XPO6 Exportin-6, Homo sapiens (entries 1 to 166 of 332)

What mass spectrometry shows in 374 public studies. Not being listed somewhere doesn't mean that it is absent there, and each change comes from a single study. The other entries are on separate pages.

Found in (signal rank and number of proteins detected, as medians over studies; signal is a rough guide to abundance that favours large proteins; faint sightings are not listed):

- decidua: no. 670 of 1900 (1 study)
- NCI-H1975 cells: no. 1600 of 7900 (1 study)
- BLM cells: no. 1700 of 7700 (1 study)
- platelets: no. 1100 of 3300 (2 studies, 250 to 1900)
- SK-MEL-147 cells: no. 1900 of 8000 (1 study)
- A431 cells: no. 1900 of 7900 (1 study)
- LPS141 cells: no. 2000 of 8200 (1 study)
- OE33 cells: no. 1700 of 5500 (1 study)
- VCaP cells: no. 2100 of 7100 (1 study)
- hTERT RPE-1 cells: no. 2200 of 7800 (2 studies, 1900 to 2600)
- HMC3 cells: no. 2300 of 8200 (1 study)
- NCI-H2030 cells: no. 2400 of 7900 (1 study)
- cultured cancer cells: no. 2500 of 8300 (1 study)
- MRC-5 cells: no. 1900 of 4700 (2 studies, 1600 to 2300)
- OCI-Ly1 cells: no. 2600 of 7900 (1 study)
- OCI-AML3 cells: no. 2000 of 5100 (2 studies, 1100 to 3000)
- KM12SM cells: no. 2400 of 6700 (1 study)
- Ewing sarcoma cells: no. 2500 of 7300 (1 study)
- HCT-15 cells: no. 2200 of 5400 (1 study)
- 293T cells (Homo sapiens with Severe acute respiratory syndrome coronavirus 2): no. 2600 of 7600 (1 study)
- liver sinusoidal endothelial cells: no. 2500 of 6800 (1 study)
- NALM-6 cells: no. 2800 of 8100 (1 study)
- CHME3 cells: no. 1900 of 3800 (1 study)
- Merkel cell carcinoma xenograft tumor (Homo sapiens with Mus musculus): no. 3200 of 11000 (1 study)
- 293T cells: no. 2700 of 7600 (1 study)
- HT-1080 cells: no. 2900 of 8500 (2 studies, 2600 to 3200)
- MRC-5 cells (Homo sapiens with Simian adenovirus Y25 with Severe acute respiratory syndrome coronavirus 2): no. 2400 of 5900 (1 study)
- TIG-3 cells: no. 2600 of 6700 (1 study)
- glioma stem cells: no. 2700 of 7000 (3 studies, 2500 to 6600)
- Flp-In T-REx 293 cells: no. 3000 of 8300 (1 study)
- HL-60 cells: no. 2500 of 5800 (2 studies, 2000 to 3100)
- SKM-1 cells: no. 2600 of 6000 (1 study)
- KG-1 cells: no. 2600 of 6000 (1 study)
- blood neutrophils: no. 2200 of 4300 (5 studies, 1600 to 2600)
- OECM-1 cells: no. 2800 of 6700 (1 study)
- MDA-MB-231-LM2 cells: no. 2500 of 5600 (1 study)
- RKO cells: no. 2900 of 7100 (4 studies, 2600 to 3800)
- TEX cells: no. 2800 of 6800 (1 study)
- JJN-3 cells: no. 3200 of 8400 (1 study)
- T2 cells: no. 2400 of 4700 (1 study)
- AC16 cells: no. 2800 of 6500 (2 studies, 2100 to 3500)
- SCC13 cells: no. 2300 of 4400 (1 study)
- U2OS cells: no. 3000 of 7400 (5 studies, 2600 to 5100)
- 1BR3-hTERT cells: no. 3000 of 7400 (1 study)
- lymphoma cell lines: no. 3300 of 9100 (1 study)
- NB1 cells: no. 3200 of 8300 (2 studies, 2900 to 3600)
- EGI-1 cells: no. 2700 of 5800 (1 study)
- myotubes: no. 2500 of 4800 (1 study)
- 22Rv1 cells: no. 3000 of 7000 (2 studies, 2500 to 3500)
- LM2 cells: no. 3100 of 7400 (1 study)
- K029A cells: no. 2900 of 6600 (1 study)
- HFF-1 cells: no. 2900 of 6500 (2 studies, 2600 to 3300)
- SK-MEL-28 cells: no. 3800 of 11000 (1 study)
- Huh7 cells (Homo sapiens with Severe acute respiratory syndrome coronavirus 2): no. 3200 of 7600 (1 study)
- 1321N1 cells: no. 3800 of 11000 (1 study)
- low-grade serous ovarian cancer cells: no. 2100 of 3400 (1 study)
- trophectoderm-like cells: no. 3400 of 8600 (1 study)
- MEL202 R625G-DEG cells: no. 3300 of 7900 (1 study)
- UT-7 cells: no. 2900 of 5900 (1 study)
- peripheral blood mononuclear cells: no. 2900 of 5900 (1 study)
- neutrophils: no. 2400 of 3900 (2 studies, 1900 to 2800)
- MOLM-13 cells: no. 3300 of 7600 (2 studies, 3000 to 3600)
- low-density neutrophils: no. 2200 of 3200 (1 study)
- SK-N-BE(2) cells: no. 3300 of 7600 (1 study)
- IMR-90 cells: no. 3300 of 7500 (1 study)
- MelJuSo cells: no. 3100 of 6700 (1 study)
- PL-21 cells: no. 2900 of 5700 (1 study)
- mesenchymal stem cells: no. 3000 of 6300 (1 study)
- LM3 cells: no. 2800 of 5300 (1 study)
- MM6 cells: no. 3000 of 5900 (1 study)
- OPM-2 cells: no. 3500 of 8100 (1 study)
- T24 cells: no. 3400 of 7700 (2 studies, 3000 to 3800)
- SK-BR-3 cells: no. 2900 of 5600 (1 study)
- U937 cells: no. 3000 of 6100 (4 studies, 2400 to 3500)
- HEK293 cells: no. 3300 of 7200 (23 studies, middle half 2900 to 3800)
- PSN1 cells: no. 3700 of 8900 (1 study)
- HEK293T cells: no. 3100 of 6400 (24 studies, middle half 2600 to 3600)
- LS174T cells: no. 3000 of 6000 (1 study)
- HAP1 cells: no. 3300 of 7100 (10 studies, middle half 2700 to 4400)
- prostate cancer cells: no. 3600 of 8400 (2 studies, 2800 to 4400)
- BE(2)-C cells: no. 3400 of 7400 (1 study)
- colorectal cancer organoids: no. 3200 of 6300 (2 studies, 2900 to 3400)
- melanoma: no. 3400 of 7400 (2 studies, 2700 to 4200)
- D283 Med cells: no. 3900 of 9600 (1 study)
- K562 cells: no. 3200 of 6200 (17 studies, middle half 2700 to 3500)
- HCCLM3 cells: no. 3100 of 5800 (1 study)
- H460 cells: no. 3300 of 6500 (1 study)
- KM12C cells: no. 3300 of 6800 (1 study)
- HCT116 cells: no. 3300 of 6700 (15 studies, middle half 2900 to 3900)
- BT-474 cells: no. 3600 of 7700 (2 studies, 3500 to 3600)
- SW620 cells: no. 3300 of 6700 (2 studies, 2200 to 4400)
- Calu-3 cells: no. 3500 of 7400 (2 studies, 2400 to 4600)
- OVCAR-8 cells: no. 3300 of 6600 (1 study)
- MIA PaCa-2 cells: no. 3200 of 6100 (5 studies, 2700 to 3900)
- A375 cells: no. 3200 of 6100 (9 studies, middle half 2800 to 3500)
- EBC-1 cells: no. 3400 of 7100 (1 study)
- A2780 cells: no. 3500 of 7600 (2 studies, 3400 to 3700)
- MV4-11 cells: no. 3500 of 7000 (4 studies, 3300 to 4100)
- GSC456 glioblastoma stem cells: no. 3400 of 7000 (1 study)
- Mono-Mac-6 cells: no. 3200 of 6000 (1 study)
- imBMEP-A cells: no. 2400 of 3500 (1 study)
- RS4;11 cells: no. 3200 of 5800 (1 study)
- LNCaP cells: no. 3300 of 6300 (5 studies, 2600 to 3900)
- KBM-7 cells: no. 3600 of 7500 (1 study)
- KG-1a cells: no. 3200 of 6000 (1 study)
- kidney tubular epithelial cells: no. 4000 of 9200 (1 study)
- LX-2 cells: no. 3600 of 7300 (2 studies, 2800 to 4300)
- U1 cells (Homo sapiens with Human immunodeficiency virus 1): no. 3400 of 6400 (1 study)
- A549 cells (Homo sapiens with Influenza B virus): no. 3100 of 5300 (1 study)
- EOL-1 cells: no. 3200 of 5900 (1 study)
- colon cancer cells: no. 3300 of 6100 (1 study)
- SW1463 cells: no. 3900 of 8600 (1 study)
- SNU-C5 cells (Homo sapiens with Escherichia coli): no. 4000 of 9100 (1 study)
- LS180 cells: no. 4400 of 11000 (1 study)
- SaOS-2 cells: no. 3500 of 7000 (1 study)
- OV81.2 cells: no. 3600 of 7200 (1 study)
- NCI-H929 cells: no. 3900 of 8500 (1 study)
- PLB-985 cells: no. 3300 of 5900 (1 study)
- Jurkat cells: no. 3600 of 7100 (8 studies, middle half 2800 to 4100)
- NCI-H1568 cells: no. 3600 of 7200 (1 study)
- HaCaT cells: no. 4100 of 9000 (2 studies, 4000 to 4200)
- Ramos cells: no. 3600 of 6800 (1 study)
- LP-1 cells: no. 3900 of 8100 (1 study)
- ML-2 cells: no. 3300 of 5800 (1 study)
- head and neck squamous cell carcinoma tumor: no. 4200 of 9200 (1 study)
- HEK293A cells: no. 2900 of 4400 (1 study)
- glioblastoma cells: no. 4000 of 8700 (2 studies, 4000 to 4100)
- brain organoids (Homo sapiens with Oropouche virus): no. 3100 of 5200 (1 study)
- DLD-1 cells: no. 4100 of 8900 (3 studies, 3000 to 4400)
- tumor pericytes: no. 3300 of 5600 (1 study)
- SNU-423 cells: no. 3500 of 6600 (1 study)
- MCF-7 cells: no. 3800 of 7600 (11 studies, middle half 3300 to 4600)
- MDA-MB-231 cells: no. 3600 of 6600 (11 studies, middle half 3000 to 4100)
- Caco-2 cells: no. 3600 of 6800 (3 studies, 2400 to 4200)
- SD-1 cells: no. 3400 of 5700 (1 study)
- OCI-AML5 cells: no. 3400 of 5900 (1 study)
- MOLT-4 cells: no. 3500 of 6100 (1 study)
- KYSE-270 cells: no. 4000 of 8300 (1 study)
- THP-1 cells: no. 3500 of 6100 (5 studies, 2200 to 4200)
- GP2d cells: no. 3500 of 6200 (1 study)
- hepatic stellate cells: no. 3600 of 6400 (1 study)
- SNU-C5 cells: no. 4000 of 8000 (1 study)
- gingival fibroblasts (Homo sapiens with Human alphaherpesvirus 1): no. 3200 of 5200 (1 study)
- T-REx-293 cells: no. 4300 of 8900 (1 study)
- induced pluripotent stem cells: no. 4000 of 7900 (10 studies, middle half 3800 to 4500)
- T cells: no. 3100 of 4800 (2 studies, 2900 to 3300)
- induced neurons: no. 4000 of 7600 (3 studies, 3600 to 4200)
- MEG-01 cells: no. 3900 of 7300 (2 studies)
- HEK293T cells (Homo sapiens with Severe acute respiratory syndrome coronavirus 2): no. 3300 of 5200 (1 study)
- U-87 MG cells: no. 4100 of 7900 (2 studies, 3600 to 4500)
- Huh7 cells: no. 4300 of 8700 (4 studies, 3300 to 5700)
- embryoid bodies: no. 4500 of 9500 (1 study)
- SIG-M5 cells: no. 3500 of 5800 (1 study)
- BT-549 cells: no. 3800 of 7000 (1 study)
- SU.86.86 cells: no. 4100 of 7900 (1 study)
- HEL92.1.7 cells: no. 3500 of 5800 (1 study)
- MAST109 cells: no. 4300 of 8700 (1 study)
- DAOY cells: no. 3900 of 7000 (1 study)
- LNCaP AI cells: no. 3800 of 6700 (1 study)
- bone marrow mesenchymal stem cells: no. 3900 of 7100 (1 study)
- Mast97 cells: no. 4400 of 8700 (1 study)
- placenta barrier model: no. 3900 of 7000 (1 study)
- bladder cancer cell lines: no. 3300 of 4900 (1 study)
- OCI-AML2 cells: no. 3700 of 6100 (1 study)
- HUVEC: no. 4400 of 8500 (3 studies, 4000 to 5000)
- H1299 cells: no. 4100 of 7500 (2 studies, 3700 to 4500)